Title: PslF (pslF), Pseudomonas aeruginosa

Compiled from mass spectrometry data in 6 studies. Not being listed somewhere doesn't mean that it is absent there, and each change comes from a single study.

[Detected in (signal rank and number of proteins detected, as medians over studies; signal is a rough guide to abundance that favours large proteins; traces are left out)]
cultured cells  no. 1800 of 3800 (5 studies, 1600 to 2000)
cultured cells (Pseudomonas aeruginosa with Pseudomonas phage WCHPA-P1)  no. 1800 of 3400 (1 study)
cultured cells (Pseudomonas aeruginosa with Pseudomonas phage phiKZ)  no. 2100 of 3300 (1 study)